== rpsI Small ribosomal subunit protein uS9 in Staphylococcus aureus [Q2FW39] ==

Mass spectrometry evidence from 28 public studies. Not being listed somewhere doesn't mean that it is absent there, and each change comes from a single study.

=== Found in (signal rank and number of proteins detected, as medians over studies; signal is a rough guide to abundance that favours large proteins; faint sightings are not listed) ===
• cultured cells | no. 99 of 1300 (22 studies, middle half 32 to 200)

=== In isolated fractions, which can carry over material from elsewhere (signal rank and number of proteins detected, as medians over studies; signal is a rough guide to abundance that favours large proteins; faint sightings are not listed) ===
• cultured cells, culture medium | no. 62 of 1000 (2 studies, 41 to 82)
• cultured cells, cytoplasm | no. 89 of 730 (1 study)
• cultured cells, cell surface | no. 120 of 560 (3 studies, 18 to 130)

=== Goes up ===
• Staphylococcus aureus cultures exposed to acidic DMEM | pknB deletion vs wild type | 1.6x (n=4)
• secreted proteins (TCA-precipitated culture supernatant) of Staphylococcus aureus USA300 LAC grown in TSB for 5 h | xdrA mutant vs wild type, mid-exponential phase (5 h) | 4.4x (n=3)
• Staphylococcus aureus USA300 JE2 strains grown in Mueller-Hinton broth | monensin-resistant mutant 2 vs susceptible parent strain | 1.4x (n=2)
• Staphylococcus aureus USA300 JE2 strains grown in Mueller-Hinton broth | monensin-resistant mutant 3 vs susceptible parent strain | 1.3x (n=2)
• Staphylococcus aureus USA300 JE2 strains grown in Mueller-Hinton broth | monensin-resistant mutant 4 vs susceptible parent strain | 1.5x (n=2)
• secreted proteins from Staphylococcus aureus USA300 LAC cultures grown in TSB | 16 h vs 3 h of growth | 1.9x (n=4)

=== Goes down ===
• Staphylococcus aureus strain BPH2760 cultured cells | pooled human serum (2 h) vs RPMI 1640 medium (2 h) | 1.5x (n=6)
• Staphylococcus aureus strain BPH2819 cultured cells | pooled human serum (2 h) vs RPMI 1640 medium (2 h) | 2.2x (n=6)
• cultures of vancomycin-intermediate Staphylococcus aureus strain JKD6008 grown in Mueller-Hinton medium | vancomycin (8 µg/mL, 30 min) vs untreated | 1.8x (n=3)
• culture supernatant (secretome) of methicillin-resistant Staphylococcus aureus MRSA-1369 grown in chemically defined medium | SS1045B (0.5 uM, 18 h) vs DMSO vehicle | 1.3x (n=3)
• Staphylococcus aureus USA300 JE2 cultures in BHI broth | cefazolin (16 µg/mL) vs untreated | 1.8x (n=3)
• Staphylococcus aureus JE2 (MRSA) cultures grown on agar | growth on bovine serum vs growth on BHI | 1.7x (n=5)
• Staphylococcus aureus JE2 (MRSA) cultures grown on agar | growth in milk vs growth on BHI | 4.2x (n=5)
• Staphylococcus aureus JE2 (MRSA) cultures grown on agar | growth in milk vs growth on bovine serum | 2.1x (n=5)